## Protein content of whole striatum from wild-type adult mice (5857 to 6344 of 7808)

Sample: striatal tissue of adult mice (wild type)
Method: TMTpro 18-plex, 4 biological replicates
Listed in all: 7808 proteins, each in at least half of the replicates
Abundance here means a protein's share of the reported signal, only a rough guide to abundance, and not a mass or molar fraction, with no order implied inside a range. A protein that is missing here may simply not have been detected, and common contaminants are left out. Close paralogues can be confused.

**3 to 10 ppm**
RIKEN cDNA 1500009L16 gene (1500009L16Rik)
RIKEN cDNA 4921504E06 gene (4921504E06Rik)
RIKEN cDNA 4930430F08 gene (4930430F08Rik)
MKIAA1857 protein (6530402F18Rik)
Alpha-aminoadipic semialdehyde synthase, mitochondrial (Aass)
ABC-type organic anion transporter ABCA8B (Abca8b)
ATP-binding cassette sub-family A member 9 (Abca9)
Multidrug resistance-associated protein 1 (Abcc1)
ATP-binding cassette sub-family C member 4 (Abcc4)
ATP-binding cassette, sub-family C (CFTR/MRP), member 8 (Abcc8)
Ankyrin repeat- and BTB/POZ domain-containing protein 3 (Abtb3)
Acyl-Coenzyme A dehydrogenase family, member 12 (Acad12)
Acyl-coenzyme A thioesterase 8 (Acot8)
Activin receptor type-1B (Acvr1b)
N-acyl-aromatic-L-amino acid amidohydrolase (carboxylate-forming) (Acy3)
Disintegrin and metalloproteinase domain-containing protein 15 (Adam15)
Double-stranded RNA-specific editase 1 (Adarb1)
ADP-dependent glucokinase (Adpgk)
Beta-1 adrenergic receptor (Adrb1)
Ahnak
Allograft inflammatory factor 1-like (Aif1l)
Akap9
Amphoterin-induced protein 1 (Amigo1)
Angiomotin-like protein 1 (Amotl1)
Angiomotin-like protein 2 (Amotl2)
Archaemetzincin-2 (Amz2)
Anaphase-promoting complex subunit 7 (Anapc7)
Methylthioribulose-1-phosphate dehydratase (Apip)
Arf-GAP with Rho-GAP domain, ANK repeat and PH domain-containing protein 1 (Arap1)
Rho GTPase-activating protein 6 (Arhgap6)
AT-rich interactive domain-containing protein 1B (Arid1b)
ADP-ribosylation factor-like protein 2-binding protein (Arl2bp)
Armadillo repeat-containing X-linked protein 2 (Armcx2)
Activating signal cointegrator 1 complex subunit 1 (Ascc1)
Activating signal cointegrator 1 complex subunit 3 (Ascc3)
Aspartyl/asparaginyl beta-hydroxylase (Asph)
Cyclic AMP-dependent transcription factor ATF-2 (Atf2)
Autophagy-related protein 2 homolog A (Atg2a)
Phospholipid-transporting ATPase FetA (Atp8b5)
ATP synthase mitochondrial F1 complex assembly factor 2 (Atpaf2)
Attractin-like protein 1 (Atrnl1)
5-azacytidine-induced protein 2 (Azi2)
Beta-1,4 N-acetylgalactosaminyltransferase 1 (B4galnt1)
Bromodomain adjacent to zinc finger domain protein 2A (Baz2a)
BBSome complex member BBS2 (Bbs2)
BBSome complex member BBS7 (Bbs7)
Protein PTHB1 (Bbs9)
Integrase (BC094435)
Pre-mRNA-splicing factor SPF27 (Bcas2)
Baculoviral IAP repeat-containing protein 2 (Birc2)
Biogenesis of lysosome-related organelles complex 1 subunit 2 (Bloc1s2)
BLOC-1-related complex subunit 8 (Borcs8)
Lys-63-specific deubiquitinase BRCC36 (Brcc3)
Bromodomain-containing protein 2 (Brd2)
F-box/WD repeat-containing protein 1A (Btrc)
Complement C1q-like protein 2 (C1ql2)
Complement C1q tumor necrosis factor-related protein 5 (C1qtnf5)
Complement C4-B (C4b)
CDK5 and ABL1 enzyme substrate 2 (Cables2)
Calcium channel flower homolog (Cacfd1)
VWFA and cache domain-containing protein 1 (Cachd1)
Caspase recruitment domain-containing protein 10 (Card10)
CASP8-associated protein 2 (Casp8ap2)
Cerebellin-2 (Cbln2)
Coiled-coil domain-containing protein 85C (Ccdc85c)
Cell cycle progression protein 1 (Ccpg1)
CD2 antigen cytoplasmic tail-binding protein 2 (Cd2bp2)
Parafibromin (Cdc73)
Cadherin-5 (Cdh5)
Cyclin-dependent kinase 11B (Cdk11b)
Cyclin-dependent kinase 19 (Cdk19)
Cyclin-dependent kinase 9 (Cdk9)
CDKN2A-interacting protein (Cdkn2aip)
Centrosomal protein of 131 kDa (Cep131)
Centrosomal protein of 41 kDa (Cep41)
Ceramide synthase 1 (Cers1)
Carboxylic ester hydrolase (Ces1b)
Complement factor B (Cfb)
Choline dehydrogenase, mitochondrial (Chdh)
Neuronal acetylcholine receptor subunit alpha-2 (Chrna2)
Chromatin target of PRMT1 protein (Chtop)
Chloride channel protein 2 (Clcn2)
COX assembly mitochondrial protein homolog (Cmc1)
Conserved oligomeric Golgi complex subunit 2 (Cog2)
Conserved oligomeric Golgi complex subunit 6 (Cog6)
Conserved oligomeric Golgi complex subunit 8 (Cog8)
Collagen alpha-1(XVIII) chain (Col18a1)
COMM domain-containing protein 4 (Commd4)
Ubiquinone biosynthesis protein COQ4 homolog, mitochondrial (Coq4)
Carboxypeptidase Q (Cpq)
Cytokine receptor-like factor 3 (Crlf3)
Carboxy-terminal domain RNA polymerase II polypeptide A small phosphatase 1 (Ctdsp1)
Cystathionine gamma-lyase (Cth)
RNA polymerase-associated protein CTR9 homolog (Ctr9)
Cathepsin S (Ctss)
Cytoplasmic tRNA 2-thiolation protein 1 (Ctu1)
Cullin-7 (Cul7)
Pre-mRNA-splicing factor CWC22 homolog (Cwc22)
Coxsackievirus and adenovirus receptor homolog (Cxadr)
Cytochrome P450 20A1 (Cyp20a1)
Cytochrome P450, family 2, subfamily j, polypeptide 13 (Cyp2j13)
Cytochrome P450 7B1 (Cyp7b1)
Dapper homolog 3 (Dact3)
DDB1- and CUL4-associated factor 1 (Dcaf1)
DDB1- and CUL4-associated factor 11 (Dcaf11)
DCN1-like protein 5 (Dcun1d5)
Epithelial discoidin domain-containing receptor 1 (Ddr1)
Nucleolar RNA helicase 2 (Ddx21)
DENN/MADD domain-containing 4A (Dennd4a)
DEP domain-containing mTOR-interacting protein (Deptor)
Deoxyhypusine synthase (Dhps)
DNA methyltransferase 1-associated protein 1 (Dmap1)
Dynein axonemal assembly factor 10 (Dnaaf10)
DnaJ homolog subfamily B member 5 (Dnajb5)
DnaJ homolog subfamily C member 9 (Dnajc9)
Delta and Notch-like epidermal growth factor-related receptor (Dner)
Dedicator of cytokinesis protein 6 (Dock6)
Protein DOP1A (Dop1a)
Protein DPCD (Dpcd)
Diphthine methyltransferase (Dph7)
Protein C-mannosyl-transferase DPY19L3 (Dpy19l3)
D(2) dopamine receptor (Drd2)
E3 ubiquitin-protein ligase DZIP3 (Dzip3)
Egl nine homolog 1 (Egln1)
Zinc phosphodiesterase ELAC protein 2 (Elac2)
Protein ENTREP2 (Entrep2)
Band 4.1-like protein 4B (Epb41l4b)
Epidermal growth factor receptor kinase substrate 8-like protein 2 (Eps8l2)
Endoplasmic reticulum aminopeptidase 1 (Erap1)
Receptor tyrosine-protein kinase erbB-4 (Erbb4)
Exosome complex component 10 (Exosc10)
Exostosin-like 3 (Extl3)
Junctional adhesion molecule A (F11r)
Fatty acid desaturase 6 (Fads6)
Protein FAM13C (Fam13c)
Glycosaminoglycan xylosylkinase (Fam20b)
Protocadherin Fat 3 (Fat3)
Fibrosin-like 1 (Fbrsl1)
F-box only protein 10 (Fbxo10)
F-box only protein 31 (Fbxo31)
F-box/WD repeat-containing protein 11 (Fbxw11)
F-BAR domain only protein 1 (Fcho1)
F-BAR and double SH3 domains protein 1 (Fchsd1)
Fermitin family homolog 3 (Fermt3)
FHF complex subunit HOOK-interacting protein 1B (Fhip1b)
Four and a half LIM domains protein 2 (Fhl2)
Filamin A-interacting protein 1-like (Filip1l)
Pre-mRNA 3'-end-processing factor FIP1 (Fip1l1)
FLYWCH-type zinc finger-containing protein 1 (Flywch1)
Forkhead box protein K2 (Foxk2)
FERM and PDZ domain-containing protein 4 (Frmpd4)
Tissue alpha-L-fucosidase (Fuca1)
4-galactosyl-N-acetylglucosaminide 3-alpha-L-fucosyltransferase 9 (Fut9)
Friend virus susceptibility protein 1 (Fv1)
Frizzled-2 (Fzd2)
Gag protein (gag)
Galactocerebrosidase (Galc)
Galactose-1-phosphate uridylyltransferase (Galt)
Glutamyl-tRNA(Gln) amidotransferase subunit B, mitochondrial (Gatb)
Guanylate-binding protein 3 (Gbp3)
Alpha-galactosidase A (Gla)
Glycine receptor subunit beta (Glrb)
Glycosyltransferase 1 domain-containing protein 1 (Glt1d1)
Glycerate kinase (Glyctk)
Cysteine desulfurase (Gm28036)
Predicted gene 45861 (Gm45861)
GPALPP motifs-containing protein 1 (Gpalpp1)
Vasculin (Gpbp1)
G-patch domain and KOW motifs-containing protein (Gpkow)
G-protein coupled receptor 52 (Gpr52)
G protein-coupled receptor 88 (Gpr88)
Delphilin (Grid2ip)
Glutamate receptor ionotropic, kainate 5 (Grik5)
Glutamate receptor-interacting protein 2 (Grip2)
G protein-coupled receptor kinase 4 (Grk4)
G protein-coupled receptor kinase 5 (Grk5)
tRNA-queuosine alpha-mannosyltransferase (Gtdc1)
Transcription initiation factor IIB (Gtf2b)
Beta-glucuronidase (Gusb)
HEAT repeat-containing protein 3 (Heatr3)
Protein HEXIM1 (Hexim1)
BLOC-3 complex member HPS1 (Hps1)
Histamine H3 receptor (Hrh3)
Hyccin (Hycc1)
Isoamyl acetate-hydrolyzing esterase 1 homolog (Iah1)
IgE-binding protein (Iap)
Iduronate 2-sulfatase (Ids)
Interferon gamma receptor 1 (Ifngr1)
Intraflagellar transport protein 122 homolog (Ift122)
Immunoglobulin-binding protein 1b (Igbp1b)
Igh protein (Igh)
Immunoglobulin superfamily member 1 (Igsf1)
Inhibitor of nuclear factor kappa-B kinase subunit beta (Ikbkb)
Phosphatidylinositol polyphosphate 5-phosphatase type IV (Inpp5e)
Inositol hexakisphosphate kinase 1 (Ip6k1)
Interferon regulatory factor 2-binding protein 1 (Irf2bp1)
Interferon regulatory factor 2-binding protein 2 (Irf2bp2)
Integrin alpha-1 (Itga1)
Integrin alpha-D (Itgad)
Kinase (Itpkb)
Tyrosine-protein kinase JAK2 (Jak2)
Histone acetyltransferase KAT6A (Kat6a)
Katanin p60 ATPase-containing subunit A1 (Katna1)
Potassium channel subfamily K member 2 (Kcnk2)
BTB/POZ domain-containing adapter for CUL3-mediated RhoA degradation protein 1 (Kctd13)
Potassium channel tetramerisation domain-containing 17 (Kctd17)
BTB/POZ domain-containing protein KCTD3 (Kctd3)
KH homology domain-containing protein 4 (Khdc4)
KICSTOR complex protein kaptin (Kptn)
Protein KTI12 homolog (Kti12)
Laminin subunit beta-1 (Lamb1)
La-related protein 7 (Larp7)
Inner nuclear membrane protein Man1 (Lemd3)
Leucine-rich repeat-containing G-protein coupled receptor 4 (Lgr4)
LHFPL tetraspan subfamily member 3 protein (Lhfpl3)
LHFPL tetraspan subfamily member 4 protein (Lhfpl4)
Lipoyl synthase, mitochondrial (Lias)
LIM domain kinase 1 (Limk1)
Lipoyl amidotransferase LIPT1, mitochondrial (Lipt1)
Lipase maturation factor 1 (Lmf1)
Lipase maturation factor 2 (Lmf2)
LOC633332 protein (LOC633332)
Phosphatidate phosphatase LPIN1 (Lpin1)
Leucine-rich repeat and fibronectin type-III domain-containing protein 2 (Lrfn2)
Leucine-rich repeat and fibronectin type-III domain-containing protein 3 (Lrfn3)
Leucine-rich repeat and fibronectin type-III domain-containing protein 5 (Lrfn5)
Leucine-rich repeats and immunoglobulin-like domains protein 1 (Lrig1)
Leucine-rich repeat-containing protein 14 (Lrrc14)
Leucine-rich repeat-containing 73 (Lrrc73)
Leucine-rich repeat and IQ domain-containing protein 3 (Lrriq3)
Leucine-rich repeat neuronal protein 1 (Lrrn1)
Leucine-rich repeat and transmembrane domain-containing protein 2 (Lrtm2)
Large subunit GTPase 1 homolog (Lsg1)
Protein LSM14 homolog B (Lsm14b)
Leucine zipper protein 2 (Luzp2)
Mitotic spindle assembly checkpoint protein MAD1 (Mad1l1)
Mannosyl-oligosaccharide 1,2-alpha-mannosidase IB (Man1a2)
Dual specificity mitogen-activated protein kinase kinase 5 (Map2k5)
Mitogen-activated protein kinase kinase kinase kinase 2 (Map4k2)
N6-Methyl-AMP deaminase (Mapda)
Methyl-CpG-binding domain protein 2 (Mbd2)
Myocyte-specific enhancer factor 2A (Mef2a)
Multiple epidermal growth factor-like domains protein 8 (Megf8)
Multiple epidermal growth factor-like domains protein 9 (Megf9)
7SK snRNA methylphosphate capping enzyme (Mepce)
Metap2
Lactadherin (Mfge8)
Alpha-1,6-mannosylglycoprotein 6-beta-N-acetylglucosaminyltransferase B (Mgat5b)
Molybdenum cofactor biosynthesis protein 1 (Mocs1)
Molybdopterin synthase catalytic subunit (Mocs2)
MAPK/MAK/MRK overlapping kinase (Mok)
Large ribosomal subunit protein bL20m (Mrpl20)
Large ribosomal subunit protein mL49 (Mrpl49)
Large ribosomal subunit protein mL55 (Mrpl55)
Small ribosomal subunit protein uS11m (Mrps11)
Small ribosomal subunit protein uS12m (Mrps12)
Small ribosomal subunit protein mS33 (Mrps33)
DNA mismatch repair protein Msh2 (Msh2)
Metastasis-associated protein MTA2 (Mta2)
Methylenetetrahydrofolate reductase (NADPH) (Mthfr)
Myotubularin (Mtm1)
Phosphatidylinositol-3,5-bisphosphate 3-phosphatase MTMR14 (Mtmr14)
Microsomal triglyceride transfer protein large subunit (Mttp)
Multivesicular body subunit 12B (Mvb12b)
Myosin light chain 4 (Myl4)
Rab effector MyRIP (Myrip)
N-alpha-acetyltransferase 30 (Naa30)
N-acylethanolamine-hydrolyzing acid amidase (Naaa)
NGFI-A-binding protein 2 (Nab2)
NAD kinase (Nadk)
Serine/threonine-protein kinase Nek1 (Nek1)
Neuropilin and tolloid-like protein 1 (Neto1)
Nuclear factor 1 C-type (Nfic)
Probable aminopeptidase NPEPL1 (Npepl1)
Nuclear receptor-interacting protein 3 (Nrip3)
Neuropilin-2 (Nrp2)
Neuronal vesicle trafficking-associated protein 1 (Nsg1)
Peroxisomal coenzyme A diphosphatase NUDT7 (Nudt7)
Nucleoporin Nup43 (Nup43)
Nucleoporin p58/p45 (Nup58)
Nuclear RNA export factor 7 (Nxf7)
Nucleoredoxin (Nxn)
Prolyl 3-hydroxylase OGFOD1 (Ogfod1)
Olfactory receptor (Olfr721-ps1)
Mu-type opioid receptor (Oprm1)
Optineurin (Optn)
Protein OS-9 (Os9)
Oxysterol-binding protein (Osbpl7)
Osteopetrosis-associated transmembrane protein 1 (Ostm1)
Prolyl 4-hydroxylase subunit alpha-1 (P4ha1)
RNA polymerase II-associated factor 1 homolog (Paf1)
Serine/threonine-protein kinase PAK 4 (Pak4)
Pantothenate kinase 1 (Pank1)
Pannexin-1 (Panx1)
Poly(A) polymerase alpha (Papola)
Progestin and adipoQ receptor family member 4 (Paqr4)
Beta-parvin (Parvb)
MKIAA1621 protein (Pcdhb17)
MKIAA0327 splice variant 1 (Pcdhga2)
Protocadherin gamma-A4 (Pcdhga4)
Protocadherin gamma A5 (Pcdhga5)
Protocadherin gamma B4 (Pcdhgb4)
Protocadherin gamma B5 (Pcdhgb5)
Pecanex-like protein 3 (Pcnx3)
Myomegalin (Pde4dip)
Retinal rod rhodopsin-sensitive cGMP 3',5'-cyclic phosphodiesterase subunit delta (Pde6d)
Phosphodiesterase (Pde7b)
Platelet-derived growth factor receptor beta (Pdgfrb)
Sister chromatid cohesion protein PDS5 homolog A (Pds5a)
Peroxisomal biogenesis factor 3 (Pex3)
Peroxisomal ATPase PEX6 (Pex6)
Phosphorylated adapter RNA export protein (Phax)
Polyhomeotic-like protein 2 (Phc2)
Lysine-specific demethylase PHF2 (Phf2)
PHD finger protein 20-like protein 1 (Phf20l1)
Phytanoyl-CoA dioxygenase, peroxisomal (Phyh)
Phytanoyl-CoA dioxygenase domain-containing protein 1 (Phyhd1)
E3 ubiquitin-protein ligase Praja-1 (Pja1)
1-phosphatidylinositol 4,5-bisphosphate phosphodiesterase gamma-2 (Plcg2)
Pleckstrin (Plek)
Pleckstrin homology domain-containing family A member 2 (Plekha2)
Pleckstrin homology domain-containing family A member 7 (Plekha7)
Pleckstrin homology domain-containing family B member 2 (Plekhb2)
Pleckstrin homology domain-containing family D member 1 (Plekhd1)
Pleckstrin homology domain-containing family G member 5 (Plekhg5)
Pleckstrin homology domain-containing family M member 2 (Plekhm2)
Plexin domain-containing protein 2 (Plxdc2)
DNA-directed RNA polymerases I, II, and III subunit RPABC3 (Polr2h)
DNA-directed RNA polymerase subunit (Polr3a)
Peptidyl-prolyl cis-trans isomerase-like 4 (Ppil4)
Serine/threonine-protein phosphatase 1 regulatory subunit 10 (Ppp1r10)
Serine/threonine-protein phosphatase 4 regulatory subunit 3A (Ppp4r3a)
Papillary Renal Cell carcinoma (Translocation-associated) (Prcc)
5'-AMP-activated protein kinase subunit beta-1 (Prkab1)
Pre-mRNA-splicing factor 38A (Prpf38a)
Pre-mRNA-splicing factor 38B (Prpf38b)
U4/U6 small nuclear ribonucleoprotein Prp4 (Prpf4)
Pre-mRNA-processing factor 40 homolog B (Prpf40b)
Proline-rich protein 7 (Prr7)
Proteasome subunit beta type-8 (Psmb8)
Proteasome assembly chaperone 2 (Psmg2)
Prostaglandin G/H synthase 1 (Ptgs1)
Receptor-type tyrosine-protein phosphatase T (Ptprt)
Pituitary tumor-transforming gene 1 protein-interacting protein (Pttg1ip)
Cd155 (Pvr)
PX domain-containing protein kinase-like protein (Pxk)
Apoptosis-associated speck-like protein containing a CARD (Pycard)
Uncharacterized protein C1orf21 homolog (Q8K207)
UPF0598 protein C8orf82 homolog (Q8VE95)
UPF0415 protein C7orf25 homolog (Q91WD4)
Coiled-coil domain-containing protein R3HCC1L (R3hcc1l)
GEL complex subunit OPTI (Rab5if)
Double-strand-break repair protein rad21 homolog (Rad21)
Rap guanine nucleotide exchange factor 5 (Rapgef5)
Retinoblastoma-binding protein 5 (Rbbp5)
RNA-binding protein 27 (Rbm27)
Reelin (Reln)
Transcription factor RFX3 (Rfx3)
Regulator of G-protein signaling 10 (Rgs10)
Rhomboid domain-containing protein 2 (Rhbdd2)
Inactive rhomboid protein 1 (Rhbdf1)
Rho family-interacting cell polarization regulator 2 (Ripor2)
RNA ligase 1 (Rlig1)
E3 ubiquitin-protein ligase RNF114 (Rnf114)
E3 ubiquitin-protein ligase RNF31 (Rnf31)
Proto-oncogene tyrosine-protein kinase ROS (Ros1)
RNA polymerase II-associated protein 1 (Rpap1)
Ribonuclease P protein subunit p14 (Rpp14)
Ribosomal protein S6 kinase beta-1 (Rps6kb1)
Ribosomal RNA processing protein 1 homolog A (Rrp1)
RRP12-like protein (Rrp12)
Ribosome biogenesis regulatory protein homolog (Rrs1)
Ribosomal L1 domain-containing protein 1 (Rsl1d1)
RNA polymerase-associated protein RTF1 homolog (Rtf1)
RWD domain-containing protein 4 (Rwdd4)
Protein S100-A16 (S100a16)
Protein strawberry notch homolog 1 (Sbno1)
Lathosterol oxidase (Sc5d)
MKIAA3013 protein (Scaf11)
SR-related and CTD-associated factor 8 (Scaf8)
Protein SCO2 homolog, mitochondrial (Sco2)
SEC14-like protein 1 (Sec14l1)
Histone-lysine N-methyltransferase SETD1A (Setd1a)
Sideroflexin-4 (Sfxn4)
SH3 domain-binding protein 1 (Sh3bp1)
E3 ubiquitin-protein ligase SH3RF1 (Sh3rf1)
Paired amphipathic helix protein Sin3a (Sin3a)
SLAIN motif-containing protein 1 (Slain1)
Excitatory amino acid transporter 3 (Slc1a1)
Solute carrier family 22 member 4 (Slc22a4)
Sodium/potassium/calcium exchanger 3 (Slc24a3)
Solute carrier family 25 member 16 (Slc25a16)
Mitochondrial basic amino acids transporter (Slc25a29)
Long-chain fatty acid transport protein 2 (Slc27a2)
Equilibrative nucleoside transporter 1 (Slc29a1)
Metal cation symporter ZIP14 (Slc39a14)
Sodium- and chloride-dependent glycine transporter 2 (Slc6a5)
SLIT and NTRK-like protein 1 (Slitrk1)
SWI/SNF-related matrix-associated actin-dependent regulator of chromatin subfamily B member 1 (Smarcb1)
Nonsense-mediated mRNA decay factor SMG9 (Smg9)
Small integral membrane protein 12 (Smim12)
Cyclic GMP-AMP phosphodiesterase SMPDL3A (Smpdl3a)
SNARE-associated protein Snapin (Snapin)
Sorting nexin-17 (Snx17)
Sorting nexin-8 (Snx8)
Ankyrin repeat domain-containing protein SOWAHA (Sowaha)
Transcription factor SOX-1 (Sox1)
Transcription factor SOX-10 (Sox10)
Transcription factor SOX-2 (Sox2)
Spermatogenesis-associated protein 31 (Spata31)
A-kinase anchor protein SPHKAP (Sphkap)
Testican-3 (Spock3)
Serine palmitoyltransferase 1 (Sptlc1)
S1 RNA-binding domain-containing protein 1 (Srbd1)
Polyprenal reductase (Srd5a3)
Sulfiredoxin-1 (Srxn1)
AMSH-like protease (Stambpl1)
Steryl-sulfatase (Sts)
Succinyl-CoA:glutarate CoA-transferase (Sugct)
SUN domain-containing protein 2 (Sun2)
SUZ RNA-binding domain-containing (Szrd1)
Transport and Golgi organization protein 6 homolog (Tango6)
TBC1 domain family, member 19 (Tbc1d19)
TBC1 domain family member 22A (Tbc1d22a)
TBC1 domain family member 8 (Tbc1d8)
Transducin beta-like protein 2 (Tbl2)
Transducin beta-like protein 3 (Tbl3)
Transcription factor 20 (Tcf20)
Probable tRNA(His) guanylyltransferase (Thg1l)
THO complex subunit 2 (Thoc2)
tRNA (guanine(6)-N(2))-methyltransferase THUMP3 (Thumpd3)
Mitochondrial import inner membrane translocase subunit Tim23 (Timm23)
Transducin-like enhancer protein 4 (Tle4)
Talin rod domain-containing protein 1 (Tlnrd1)
Delta(14)-sterol reductase TM7SF2 (Tm7sf2)
Transmembrane protein 106B (Tmem106b)
Transmembrane protein 132E (Tmem132e)
Transmembrane protein 151A (Tmem151a)
Transmembrane protein 209 (Tmem209)
Trinucleotide repeat-containing gene 6B protein (Tnrc6b)
TOM1-like protein 1 (Tom1l1)
Tonsoku-like protein (Tonsl)
Taperin (Tprn)
Protein-tyrosine sulfotransferase 1 (Tpst1)
Trafficking kinesin-binding protein 1 (Trak1)
Transcription intermediary factor 1-alpha (Trim24)
E3 ubiquitin-protein ligase Trim36 (Trim36)
tRNA (guanine(27)-N(2))-dimethyltransferase (Trmt1l)
Transient receptor potential cation channel subfamily M member 1 (Trpm1)
Transformation/transcription domain-associated protein (Trrap)
Tetraspanin-5 (Tspan5)
Thiosulfate sulfurtransferase/rhodanese-like domain-containing protein 3 (Tstd3)
Polyglutamylase complex subunit TTLL1 (Ttll1)
tRNA wybutosine-synthesizing protein 5 (Tyw5)
Putative E3 ubiquitin-protein ligase UBR7 (Ubr7)
Ubiquitin domain-containing protein 1 (Ubtd1)
Ubiquitin domain-containing protein 2 (Ubtd2)
Trappc10 (from geneSymbol) (uc007fxn.1)
uc033hay.1
Ufm1-specific protease 2 (Ufsp2)
Protein unc-45 homolog A (Unc45a)
Netrin receptor UNC5B (Unc5b)
Ubiquitin carboxyl-terminal hydrolase 30 (Usp30)
Tubulinyl-Tyr carboxypeptidase 1 (Vash1)
Vitamin K epoxide reductase complex subunit 1-like protein 1 (Vkorc1l1)
V-set and transmembrane domain-containing protein 2A (Vstm2a)
Vitronectin (Vtn)
WW domain-containing adapter protein with coiled-coil (Wac)
WASH complex subunit 3 (Washc3)
WW domain-binding protein 4 (Wbp4)
Ribosome biogenesis protein WDR12 (Wdr12)
WD repeat-containing protein 18 (Wdr18)
WD repeat-containing protein 19 (Wdr19)
WD repeat-containing protein 35 (Wdr35)
Exportin-4 (Xpo4)
DNA repair protein XRCC1 (Xrcc1)
Y-box-binding protein 1 (Ybx1)
Protein YIPF3 (Yipf3)
Transcriptional repressor protein YY1 (Yy1)
Zinc finger CCCH domain-containing protein 14 (Zc3h14)
AN1-type zinc finger protein 6 (Zfand6)
Zinc finger protein 512 (Zfp512)
Lateral signaling target protein 2 homolog (Zfyve28)
Zinc finger matrin-type protein 4 (Zmat4)
Zinc finger MIZ domain-containing protein 1 (Zmiz1)
Zinc finger MYM-type protein 3 (Zmym3)
Protein kinase C binding protein 1 (Zmynd8)
Zinc finger protein 706 (Znf706)